== Protein composition of laser-microdissected periodontal ligament from healthy adult male rats (1 to 302 of 605) ==

The periodontal ligament is the fibrous connective tissue that anchors the tooth root to the alveolar bone and cushions chewing forces. Here it was cut by laser capture microdissection from formalin-fixed, decalcified, paraffin-embedded sections of the upper first molar region of untreated adult male Holtzman rats. The proteins were then extracted and identified by label-free LC-MS/MS.

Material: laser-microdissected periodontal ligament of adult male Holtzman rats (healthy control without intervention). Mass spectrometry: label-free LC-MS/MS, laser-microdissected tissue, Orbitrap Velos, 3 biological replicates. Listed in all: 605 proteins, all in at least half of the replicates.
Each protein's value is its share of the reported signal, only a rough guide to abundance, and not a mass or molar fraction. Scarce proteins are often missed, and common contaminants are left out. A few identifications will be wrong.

1. Alb, Serum albumin [A0A0G2JSH5]: 6.3%
2. Actb, Actin, cytoplasmic 1 [P60711]: 5.8%
3. H4c2, Histone H4 [P62804]: 5%
4. Hba-a2, Globin c2 [A0A0G2JSV6]: 3.6%
5. Acta2, Actin, aortic smooth muscle [A0A0G2K4M6]: 3.4%
6. H2afz, Histone H2A [A0A0A0MXW3]: 3.4%
7. Postn, Periostin [A0A097BW25]: 3.4%
8. Hbb, Hemoglobin subunit beta-1 [P02091]: 3%
9. P11517, Hemoglobin subunit beta-2: 2.2%
10. LOC102549061, Histone H2B [A0A0G2JXE0]: 2%
11. Igkc, LOC500183 protein [Q4KM66]: 1.9%
12. Actbl2, Actin, beta-like 2 [D3ZRN3]: 1.8%
13. Vim, Vimentin [P31000]: 1.7%
14. Aspn, Asporin [Q5XIH1]: 1.6%
15. Igh-1a, Ig gamma-2B chain C region [P20761]: 1.4%
16. Lum, Lumican [P51886]: 1.2%
17. LOC367586, LOC367586 protein [Q5M7V3]: 1.2%
18. Col1a1, Collagen alpha-1(I) chain [P02454]: 1.2%
19. Tf, Serotransferrin [P12346]: 1.2%
20. Col12a1, Collagen alpha-1(XII) chain [A0A0G2KAJ7]: 1.1%
21. Ahsg, Alpha-2-HS-glycoprotein [P24090]: 1.1%
22. Lmna, Lamin A, isoform CRA_b [G3V8L3]: 0.99%
23. Tnn, Tenascin N [D3ZK14]: 0.91%
24. Q63011, Zero beta-globin: 0.89%
25. Hist1h1c, Histone cluster 1 H1 family member c [A0A0G2K654]: 0.86%
26. Lgals1, Galectin-1 [P11762]: 0.79%
27. P01836, Ig kappa chain C region, A allele: 0.77%
28. Col1a2, Collagen alpha-2(I) chain [P02466]: 0.73%
29. Serpinh1, Serine (Or cysteine) proteinase inhibitor, clade H, member 1, isoform CRA_b [Q5RJR9]: 0.67%
30. Thbs4, Thrombospondin-4 [F1LMS5]: 0.6%
31. Anxa2, Annexin A2 [Q07936]: 0.54%
32. Lmnb2, Lamin B2 [D3ZLC1]: 0.53%
33. Tubb5, Tubulin beta-5 chain [P69897]: 0.52%
34. Ogn, Osteoglycin [D3ZVB7]: 0.51%
35. LOC100360413, Elongation factor 1-alpha [M0R757]: 0.49%
36. Ahnak, AHNAK nucleoprotein [A0A0G2JUA5]: 0.49%
37. Nefl, Neurofilament light polypeptide [P19527]: 0.45%
38. Tubb2a, Tubulin beta-2A chain [P85108]: 0.44%
39. Ubb, Polyubiquitin-B [P0CG51]: 0.41%
40. S100a6, Protein S100-A6 [P05964]: 0.39%
41. Dcn, Decorin [Q01129]: 0.38%
42. Tubb6, Tubulin beta chain [Q4QQV0]: 0.37%
43. Hspa8, Heat shock cognate 71 kDa protein [P63018]: 0.35%
44. P20762, Ig gamma-2C chain C region: 0.35%
45. Mgp, Matrix Gla protein [P08494]: 0.34%
46. LOC691828, Uncharacterized LOC691828 [M0RA79]: 0.34%
47. Hpx, Hemopexin [P20059]: 0.33%
48. Anxa1, Annexin A1 [P07150]: 0.3%
49. Hspa5, Endoplasmic reticulum chaperone BiP [P06761]: 0.28%
50. Bgn, Biglycan [P47853]: 0.28%
51. H1-0, Histone H1.0 [P43278]: 0.26%
52. Tpm4, Tropomyosin alpha-4 chain [P09495]: 0.25%
53. Col6a1, Collagen type VI alpha 1 chain [D3ZUL3]: 0.25%
54. Col6a2, Collagen type VI alpha 2 chain [F1LNH3]: 0.24%
55. C3, Complement C3 [M0RBF1]: 0.23%
56. AABR07034736.1, Ig-like domain-containing protein [A0A0G2JZS9]: 0.23%
57. Pdia3, Protein disulfide-isomerase A3 [P11598]: 0.23%
58. Tpm2, Similar to tropomyosin 1, embryonic fibroblast-rat, isoform CRA_c [Q5FVG5]: 0.23%
59. Calr, Calreticulin [P18418]: 0.22%
60. Hsp90b1, Endoplasmin [A0A0A0MY09]: 0.22%
61. Hnrnpa2b1, Heterogeneous nuclear ribonucleoproteins A2/B1 [F1LNF1]: 0.22%
62. Gapdh, Glyceraldehyde-3-phosphate dehydrogenase [P04797]: 0.22%
63. Tpm1, Tropomyosin 1, alpha, isoform CRA_i [A0A0G2JX64]: 0.22%
64. Tpm3, Tropomyosin alpha-3 chain [Q63610]: 0.21%
65. Crabp1, Cellular retinoic acid-binding protein 1 [P62966]: 0.2%
66. Thbs3, Thrombospondin 3 [A0A0G2JZH3]: 0.2%
67. Lmnb1, Lamin-B1 [G3V7U4]: 0.2%
68. Hsp90ab1, Heat shock protein HSP 90-beta [P34058]: 0.19%
69. Gsn, Gelsolin [Q68FP1]: 0.19%
70. Ftl1, Ferritin light chain 1 [P02793]: 0.18%
71. Hp, Haptoglobin [A0A0H2UHM3]: 0.17%
72. Fgg, Fibrinogen gamma chain [P02680]: 0.17%
73. P4hb, Protein disulfide-isomerase [P04785]: 0.17%
74. Ppib, Peptidyl-prolyl cis-trans isomerase B [P24368]: 0.17%
75. Krt8, Keratin, type II cytoskeletal 8 [Q10758]: 0.17%
76. Ppia, Peptidyl-prolyl cis-trans isomerase A [P10111]: 0.17%
77. Ywhaz, 14-3-3 protein zeta/delta [P63102]: 0.16%
78. P20767, Ig lambda-2 chain C region: 0.16%
79. Ywhah, 14-3-3 protein eta [P68511]: 0.16%
80. Fgb, Fibrinogen beta chain [P14480]: 0.15%
81. Serpina1, Alpha-1-antiproteinase [A0A0G2JY31]: 0.15%
82. A1i3, Alpha-1-inhibitor 3 [P14046]: 0.15%
83. Myl6, Myosin light polypeptide 6 [A0A0G2K6J5]: 0.14%
84. Atp5f1a, ATP synthase F(1) complex subunit alpha, mitochondrial [P15999]: 0.14%
85. Atp5b, ATP synthase subunit beta [G3V6D3]: 0.14%
86. Eef2, Elongation factor 2 [P05197]: 0.14%
87. Q38PG1, AHNAK 1: 0.14%
88. Ctsk, Cathepsin K [O35186]: 0.14%, detected in 2 of 3
89. Ttr, Transthyretin [P02767]: 0.14%
90. Plec, Plectin [Q6S3A0]: 0.13%
91. Rps3, Small ribosomal subunit protein uS3 [P62909]: 0.13%
92. Actn4, Alpha-actinin-4 [A0A0G2K013]: 0.13%
93. Actn1, Actn1 protein [Q6GMN8]: 0.13%
94. LOC297568, Alpha-1-inhibitor III [G3V9J1]: 0.13%
95. Rps14, Small ribosomal subunit protein uS11 [P13471]: 0.13%
96. Prdx1l1, Peroxiredoxin-1 [A0A0G2K3Z9]: 0.13%
97. Alpl, Alkaline phosphatase, tissue-nonspecific isozyme [P08289]: 0.13%
98. Pfn1, Profilin-1 [P62963]: 0.13%
99. Nme2, Nucleoside diphosphate kinase B [P19804]: 0.13%
100. H1-5, Histone H1.5 [D3ZBN0]: 0.13%
101. Rpsa, Small ribosomal subunit protein uS2 [P38983]: 0.12%
102. Ppic, Peptidyl-prolyl cis-trans isomerase [Q6AYQ9]: 0.12%
103. Cltc, Clathrin heavy chain [F1M779]: 0.12%
104. Hsp90aa1, Heat shock protein HSP 90-alpha [P82995]: 0.12%
105. Aebp1, Adipocyte enhancer-binding protein 1 [A0A0H2UHL3]: 0.12%
106. Hnrnpa3, Heterogeneous nuclear ribonucleoprotein A3 [Q6URK4]: 0.12%
107. Pkm, Pyruvate kinase PKM [P11980]: 0.12%
108. LOC108349189, High-mobility group (nonhistone chromosomal) protein 1-like 1 [D3ZCR3]: 0.12%
109. Cfl1, Cofilin-1 [P45592]: 0.11%
110. Rps18, Ribosomal protein S18 [A0A0H2UHT6]: 0.11%
111. LOC686074, Similar to 60S ribosomal protein L35 [D3ZN79]: 0.11%
112. Fga, Fga protein [A1L114]: 0.11%
113. A0A0G2JXF0, Uncharacterized protein: 0.11%, detected in 2 of 3
114. Rpl15, Large ribosomal subunit protein eL15 [P61314]: 0.11%
115. Rrbp1, Ribosome-binding protein 1 [F1M853]: 0.11%
116. Calm1, Calmodulin-1 [P0DP29]: 0.11%
117. S100a4, Protein S100-A4 [P05942]: 0.1%
118. Sec23a, Sec23 homolog A, coat complex II component [A0A0G2JZM2]: 0.1%
119. Prdx4, Peroxiredoxin-4 [Q9Z0V5]: 0.1%
120. Serpinf1, Alpha-2 antiplasmin [Q80ZA3]: 0.1%
121. Rpl18, Ribosomal protein L18 [Q0QEW8]: 0.098%
122. Myh9, Myosin, heavy polypeptide 9, non-muscle [G3V6P7]: 0.097%
123. Hnrnpk, Heterogeneous nuclear ribonucleoprotein K [P61980]: 0.097%
124. Fkbp10, Peptidylprolyl isomerase [Q5U2V1]: 0.096%
125. Gstm5, Glutathione S-transferase Mu 5 [Q9Z1B2]: 0.095%
126. LOC366772, BWK3 [Q5VLR6]: 0.094%
127. Eno1, phosphopyruvate hydratase [M0R5J4]: 0.093%
128. Ckap4, Cytoskeleton-associated protein 4 [D3ZH41]: 0.093%
129. Ldhb, L-lactate dehydrogenase B chain [P42123]: 0.093%
130. Rack1, Small ribosomal subunit protein RACK1 [P63245]: 0.092%
131. Flna, Filamin A [C0JPT7]: 0.092%
132. Rpl7a, 60S ribosomal protein L7a [F1M013]: 0.091%
133. Fbn1, Fibrillin 1 [G3V9M6]: 0.09%
134. Dpysl2, Dihydropyrimidinase-related protein 2 [P47942]: 0.089%
135. Fmod, Fibromodulin [G3V6E7]: 0.088%
136. Prdx2, Peroxiredoxin-2 [A0A0G2JSH9]: 0.087%
137. Ldha, L-lactate dehydrogenase A chain [P04642]: 0.087%
138. Pdia6, Protein disulfide-isomerase A6 [Q63081]: 0.086%
139. Txn, Thioredoxin [P11232]: 0.086%
140. Dpp7, Dipeptidyl peptidase 2 [Q9EPB1]: 0.085%
141. Rpl7, 60S ribosomal protein L7 [B0K031]: 0.085%
142. Rpl22, Large ribosomal subunit protein eL22 [Q6PDV8]: 0.085%
143. Rpl6, 60S ribosomal protein L6 [Q6P790]: 0.085%
144. Rlc-a, Myosin regulatory light chain RLC-A [P13832]: 0.084%
145. Serpina3l, Serine protease inhibitor A3L [P05544]: 0.084%
146. LOC100909878, 40S ribosomal protein S15a-like [D3ZLL8]: 0.082%
147. Dstn, Destrin [Q7M0E3]: 0.081%
148. rCG_21066 [D3ZJW6]: 0.079%
149. Rps9, Small ribosomal subunit protein uS4 [P29314]: 0.079%
150. LOC100360491, 60S ribosomal protein L13 [D3ZRM9]: 0.078%
151. Rpl14, 60S ribosomal protein L14 [F1LSW7]: 0.078%
152. RGD1561333, Similar to 60S ribosomal protein L8 [D4A6W6]: 0.077%
153. Fn1, Fibronectin [A0A096P6L8]: 0.077%
154. Copa, Coatomer subunit alpha [B5DFK1]: 0.076%
155. Anxa6, Annexin [Q6IMZ3]: 0.075%
156. Rps4x, 40S ribosomal protein S4 [X1WI37]: 0.075%
157. LOC498555, Similar to 60S acidic ribosomal protein P2 [D4A4D5]: 0.075%
158. Hnrnph2, Heterogeneous nuclear ribonucleoprotein H2 [Q6AY09]: 0.074%
159. Ibsp, Bone sialoprotein 2 [A0JPM6]: 0.074%
160. A0N4E8, Productively rearranged V-lambda-2: 0.073%
161. Hnrnph1, Heterogeneous nuclear ribonucleoprotein H [A0A0G2JTG7]: 0.073%
162. Plod2, Procollagen-lysine,2-oxoglutarate 5-dioxygenase 2 [Q811A3]: 0.073%
163. Ywhaq, 14-3-3 protein theta [P68255]: 0.072%
164. Arf4, ADP-ribosylation factor 4 [P61751]: 0.071%
165. Pcolce, Procollagen C-endopeptidase enhancer 1 [O08628]: 0.07%
166. Rps13, Small ribosomal subunit protein uS15 [P62278]: 0.07%
167. Rpn2, Dolichyl-diphosphooligosaccharide--protein glycosyltransferase subunit 2 [A0A0G2K757]: 0.07%
168. Rpl19, Large ribosomal subunit protein eL19 [P84100]: 0.069%
169. Tagln2, Transgelin-2 [Q5XFX0]: 0.068%
170. Ighm, Immunoglobulin heavy constant mu [F1LPR6]: 0.068%
171. Rpl4, 60S ribosomal protein L4 [Q6P3V9]: 0.067%
172. Rab1A, Ras-related protein Rab-1A [Q6NYB7]: 0.067%
173. Cp, Ceruloplasmin [G3V7K3]: 0.067%
174. Ssr1, Signal sequence receptor, alpha [Q4V7D1]: 0.067%
175. Rpl18a, Large ribosomal subunit protein eL20 [P62718]: 0.066%
176. Rps16, Small ribosomal subunit protein uS9 [P62250]: 0.066%
177. Rps8, Small ribosomal subunit protein eS8 [P62243]: 0.066%
178. Plg, Plasminogen [Q01177]: 0.066%
179. Fth1, Ferritin [Q66HI5]: 0.065%
180. Rpl30, Large ribosomal subunit protein eL30 [P62890]: 0.065%
181. Igkvl11, Immunoglobulin kappa variable like 14 [F1LUS1]: 0.064%
182. RGD1564839, Similar to ribosomal protein L31 [D3ZKU5]: 0.064%
183. Pnp, Purine nucleoside phosphorylase [P85973]: 0.064%
184. Eef1d, Elongation factor 1-delta [Q68FR9]: 0.063%
185. Rps25, 40S ribosomal protein S25 [A0A0H2UHU0]: 0.063%
186. A1m, Alpha-1-macroglobulin [Q63041]: 0.063%
187. Ctsb, Cathepsin B [P00787]: 0.061%
188. Ywhag, 14-3-3 protein gamma [P61983]: 0.061%
189. Tpi1, Triosephosphate isomerase [P48500]: 0.061%
190. Rab10, RAB10, member RAS oncogene family [Q5RKJ9]: 0.061%
191. Col3a1, Collagen alpha-1(III) chain [P13941]: 0.061%
192. Msn, Moesin [A0A1W2Q6E9]: 0.061%
193. Rps7, Small ribosomal subunit protein eS7 [P62083]: 0.061%
194. Serpina3k, Serine protease inhibitor A3K [P05545]: 0.06%
195. Cavin1, Polymerase I and transcript release factor [G3V8L9]: 0.06%
196. Vcl, Vinculin [P85972]: 0.06%
197. Mdh1, Malate dehydrogenase, cytoplasmic [O88989]: 0.06%
198. Rps2-ps6, Ribosomal protein S2 [O55215]: 0.06%
199. Myl9, Myosin regulatory light polypeptide 9 [Q64122]: 0.059%
200. Gc, Group specific component [Q68FY4]: 0.058%
201. Glud1, Glutamate dehydrogenase 1, mitochondrial [P10860]: 0.058%
202. Snd1, Staphylococcal nuclease domain-containing protein 1 [Q66X93]: 0.058%
203. Vtn, Vitronectin [Q3KR94]: 0.058%
204. Rpl13a, Large ribosomal subunit protein uL13 [P35427]: 0.058%
205. Aldoa, Fructose-bisphosphate aldolase A [P05065]: 0.058%
206. A0A0G2K4K2, Uncharacterized protein: 0.058%
207. Ywhab, 14-3-3 protein beta/alpha [P35213]: 0.057%
208. Spp1, Osteopontin [P08721]: 0.057%, detected in 2 of 3
209. Hnrnpf, Heterogeneous nuclear ribonucleoprotein F [Q794E4]: 0.056%
210. Gpx3, Glutathione peroxidase [A0A0G2K531]: 0.056%
211. Arf3, ADP-ribosylation factor 3 [A0A0G2JV81]: 0.056%
212. Rcn3, Reticulocalbin-3 [I6L9G5]: 0.056%
213. Gnai2, Guanine nucleotide-binding protein G(i) subunit alpha-2 [P04897]: 0.055%
214. crp, Pentaxin [H6X2V3]: 0.055%, detected in 2 of 3
215. Vcp, Transitional endoplasmic reticulum ATPase [P46462]: 0.055%
216. Sfn, Stratifin [G3V9A3]: 0.055%
217. Fbn2, Fibrillin-2 [Q9WUH9]: 0.055%
218. Gstm2, Glutathione S-transferase Mu 2 [P08010]: 0.054%
219. Actr3, Actin-related protein 3 [Q4V7C7]: 0.054%
220. Rplp0, Large ribosomal subunit protein uL10 [P19945]: 0.054%
221. Rpl3, Large ribosomal subunit protein uL3 [P21531]: 0.054%
222. Rps11, Small ribosomal subunit protein uS17 [P62282]: 0.053%
223. Hint1, Histidine triad nucleotide binding protein 1 like 2 [D4A269]: 0.053%, detected in 2 of 3
224. Mdh2, Malate dehydrogenase, mitochondrial [P04636]: 0.053%
225. Hnrnpu, Heterogeneous nuclear ribonucleoprotein U [Q63555]: 0.052%
226. Anxa4, Annexin [Q5U362]: 0.052%
227. Ezr, Ezrin [A0A0G2K890]: 0.052%
228. Pdia4, Protein disulfide-isomerase A4 [P38659]: 0.052%
229. Rpl12, Large ribosomal subunit protein uL11 [P23358]: 0.051%
230. Olfml3, Olfactomedin-like protein 3 [B0BNI5]: 0.051%
231. Marcks, Myristoylated alanine-rich C-kinase substrate [F1LMW7]: 0.05%
232. Myh10, Myosin, heavy polypeptide 10, non-muscle, isoform CRA_b [G3V9Y1]: 0.05%
233. Rpl34, 60S ribosomal protein L34 [F1LQ14]: 0.05%
234. Gnb1, Guanine nucleotide-binding protein G(I)/G(S)/G(T) subunit beta-1 [P54311]: 0.05%
235. Eif4a1, Eukaryotic translation initiation factor 4A1 [Q6P3V8]: 0.05%
236. S100a8, Protein S100-A8 [P50115]: 0.05%, detected in 2 of 3
237. Rpn1, Dolichyl-diphosphooligosaccharide--protein glycosyltransferase subunit 1 [Q6P7A7]: 0.049%
238. Hdlbp, High density lipoprotein binding protein (Vigilin) [Q3KRF2]: 0.048%
239. Srsf3, RCG61099, isoform CRA_b [A0A0U1RRV7]: 0.048%
240. Arpc4, Actin-related protein 2/3 complex subunit 4 [B2RZ72]: 0.048%
241. Aqp1, Aquaporin-1 [P29975]: 0.048%
242. Fetub, Fetuin-B [Q9QX79]: 0.048%
243. Rpl26, 60S ribosomal protein L26 [G3V6I9]: 0.047%
244. D3ZQR5, Uncharacterized protein: 0.047%
245. Rpl27, Large ribosomal subunit protein eL27 [P61354]: 0.047%
246. F2, Prothrombin [G3V843]: 0.046%
247. Rpl5, Large ribosomal subunit protein uL18 [P09895]: 0.045%
248. Srsf2, Serine/arginine-rich splicing factor 2 [Q6PDU1]: 0.045%
249. Cald1, Caldesmon 1, isoform CRA_b [G3V9E3]: 0.045%
250. Rtn4, Reticulon [Q6IRL3]: 0.045%
251. Gstp1, Glutathione S-transferase P [P04906]: 0.045%
252. Ywhae, 14-3-3 protein epsilon [P62260]: 0.044%
253. AABR07060872.1, Ig-like domain-containing protein [F1M5L5]: 0.043%
254. LOC103690116, Osteomodulin [G3V7Y2]: 0.043%
255. Ssr4, Translocon-associated protein subunit delta [Q07984]: 0.043%, detected in 2 of 3
256. Crip1, Cysteine-rich protein 1 [P63255]: 0.043%
257. Wdr1, WD repeat-containing protein 1 [Q5RKI0]: 0.043%
258. RGD1562402, Similar to 60S ribosomal protein L27a [A0A0G2K7W6]: 0.042%
259. LOC100362339, Ribosomal protein S19-like [D4A6G6]: 0.042%
260. Rpl11, 60S ribosomal protein L11 [Q4V8I6]: 0.042%
261. Emilin1, Elastin microfibril interfacer 1 [D3Z9E1]: 0.042%
262. Got2, Aspartate aminotransferase, mitochondrial [P00507]: 0.042%
263. Rps21, 40S ribosomal protein S21 [A0A0G2JXC3]: 0.041%
264. C9, C9 protein [Q5BKC4]: 0.041%
265. Vat1, Synaptic vesicle membrane protein VAT-1 homolog [Q3MIE4]: 0.041%
266. Hnrnpa1, Heterogeneous nuclear ribonucleoprotein A1 [Q6P6G9]: 0.041%
267. Tmed9, Transmembrane emp24 domain-containing protein 9 [Q5I0E7]: 0.041%
268. Ddost, Dolichyl-diphosphooligosaccharide--protein glycosyltransferase 48 kDa subunit [Q641Y0]: 0.04%
269. Cpq, Carboxypeptidase Q [Q6IRK9]: 0.04%
270. Lamp1, Lysosome-associated membrane glycoprotein 1 [P14562]: 0.04%
271. LOC689899, Similar to 60S ribosomal protein L23a [D3ZTH8]: 0.039%
272. RGD1562415, 40S ribosomal protein S26 [A0A0G2K743]: 0.039%
273. Rpl35al5, Large ribosomal subunit protein eL33 [D3ZZN4]: 0.039%
274. Hnrnpm, Heterogeneous nuclear ribonucleoprotein M [F1LV13]: 0.038%
275. Hspg2, Heparan sulfate proteoglycan 2 [F1LTJ5]: 0.038%
276. Pcbp2, Pcbp2 protein [Q4V8F6]: 0.038%
277. Rpl23, Large ribosomal subunit protein uL14 [P62832]: 0.038%
278. Cd44, CD44 antigen [O70509]: 0.037%, detected in 2 of 3
279. Rps3a, Small ribosomal subunit protein eS1 [P49242]: 0.037%
280. Rps17, 40S ribosomal protein S17 [A0A0H2UHQ8]: 0.037%, detected in 2 of 3
281. Copb2, Coatomer subunit beta' [O35142]: 0.037%
282. RGD1565183, Similar to ribosomal protein L28 [D3ZJD3]: 0.037%
283. Dpysl3, Dihydropyrimidinase-related protein 3 [Q62952]: 0.036%
284. Aprt, Adenine phosphoribosyltransferase [P36972]: 0.036%
285. Canx, Calnexin [P35565]: 0.036%
286. Ube2n, Ubiquitin-conjugating enzyme E2 N [Q9EQX9]: 0.036%
287. Cdh13, Cadherin 13 [F1M7X3]: 0.036%
288. Sparc, SPARC [P16975]: 0.035%
289. Ckb, Creatine kinase B-type [P07335]: 0.035%
290. Stt3a, Serine/threonine-protein kinase Chk1 [B4F7C9]: 0.035%
291. Glb1, Beta-galactosidase [D3ZUM4]: 0.034%
292. Sept11, Septin 6 (Predicted), isoform CRA_b [A0A0G2JUL7]: 0.034%
293. Cav1, Caveolin [Q3MHT6]: 0.034%
294. Hmgb2, High mobility group protein B2 [P52925]: 0.034%
295. Rpl36, 60S ribosomal protein L36 [A0A140TAI6]: 0.034%, detected in 2 of 3
296. Hnrnpab, CArG-binding factor A [Q9QX80]: 0.034%
297. Rps6, 40S ribosomal protein S6 [M0RD75]: 0.034%
298. Hnrnpl, Hnrnpl protein [B5DFG2]: 0.034%
299. Igh-6, Igh-6 protein [Q569B3]: 0.034%, detected in 2 of 3
300. Spp2, Secreted phosphoprotein 24 [A0A0G2K9X1]: 0.033%
301. Apoh, Apolipoprotein H [Q5I0M1]: 0.033%
302. Pebp1, Phosphatidylethanolamine-binding protein 1 [P31044]: 0.033%

Alongside cytoskeletal proteins and histones, the list is rich in extracellular matrix typical of ligament: periostin, asporin, lumican, osteoglycin, decorin, biglycan, type I and XII collagens, tenascin N and thrombospondin-4. Periostin and asporin are characteristic periodontal ligament proteins. The tissue is well vascularised, so albumin, hemoglobins, transferrin, fetuin-A, hemopexin and immunoglobulins come largely from blood and plasma.